Title: Microfibrillar-associated protein 1 (Mfap1) in Mus musculus

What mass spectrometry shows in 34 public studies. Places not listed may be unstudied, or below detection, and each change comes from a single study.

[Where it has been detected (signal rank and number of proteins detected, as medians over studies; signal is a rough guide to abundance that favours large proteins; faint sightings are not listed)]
• naive CD4+ T cells	#760 of 4200 (2 studies, 580 to 950)
• MH22a cells	#1100 of 6300 (1 study)
• CD4+ T cells	#1500 of 5600 (3 studies, 1100 to 2200)
• lymph node T cells	#1600 of 7000 (1 study)
• kidney medullary cells	#1400 of 4200 (1 study)
• skin fibroblasts	#1800 of 5400 (1 study)
• preCFU-E bone marrow progenitors	#1700 of 4400 (1 study)
• preMegE bone marrow progenitors	#1900 of 4200 (1 study)
• Ba/F3 cells	#2100 of 5300 (2 studies, 2000 to 2200)
• nucleus accumbens	#2200 of 5400 (1 study)
• peritoneal macrophages	#2600 of 6800 (1 study)
• AML cells	#2500 of 5600 (1 study)
• activated CD4+ T cells	#2200 of 4400 (1 study)
• glomerular endothelial cells	#2200 of 4000 (1 study)
• cortical GFP-negative cells	#2000 of 3200 (1 study)
• splenic red pulp macrophages	#2900 of 6400 (1 study)
• olfactory bulb	#2800 of 5200 (2 studies, 2300 to 3400)
• iKras PDAC cells	#2800 of 5100 (1 study)
• reprogrammed hepatocytes	#2500 of 3800 (1 study)
• pancreatic islets	#3100 of 5500 (1 study)
• peritoneal exudate cells	#3000 of 4700 (1 study)
• cerebral cortex	#3600 of 6800 (1 study)
• lung neutrophils	#2800 of 4200 (1 study)
• pancreatic cancer organoids	#3500 of 5100 (1 study)
• preosteoclasts	#3600 of 5600 (1 study)
• NSC-34 cells	#4300 of 6300 (1 study)

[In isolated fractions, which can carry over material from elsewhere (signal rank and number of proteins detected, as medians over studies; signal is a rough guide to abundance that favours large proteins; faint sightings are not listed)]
• embryonic stem cells, nucleus	#470 of 6700 (1 study)
• forebrain excitatory neurons, nucleus	#260 of 2100 (1 study)
• early differentiated embryonic stem cells, chromatin	#590 of 4200 (1 study)
• embryonic stem cells, chromatin	#600 of 3400 (2 studies, 510 to 680)
• epiblast stem cells, chromatin	#730 of 4000 (1 study)

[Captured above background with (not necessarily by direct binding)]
• RNA-bound peptides from brain cells of 12-week-old wild-type and R6/2 Huntington's disease model mice | UV cross-linked vs non-cross-linked, wild type | quantified only in WT UV (n=5)

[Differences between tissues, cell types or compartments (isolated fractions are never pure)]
• Mus musculus | podocytes vs endothelial cells | 1.7x lower (n=5)

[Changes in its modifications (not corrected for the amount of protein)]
• S116 and/or S118 phosphorylation (Q9CQU1): mouse Ba/F3 pro-B cells expressing JAK2 | EPO vs untreated, wild-type JAK2 | 1.6x higher (n=4)
• S118 phosphorylation (Q9CQU1): mouse embryonic stem cells grown in SILAC medium | etoposide (0.5 µM, 4 h) vs untreated | 1.5x higher (n=2)
• S80 phosphorylation (Q9CQU1): mouse Ba/F3 pro-B cells expressing JAK2 V617F | MEK inhibitor vs DMSO | 1.7x higher (n=4)
• S80 phosphorylation (Q9CQU1): mouse Ba/F3 pro-B cells expressing JAK2 V617F | Ybx1 shRNA knockdown vs non-targeting shRNA | 1.9x higher (n=4)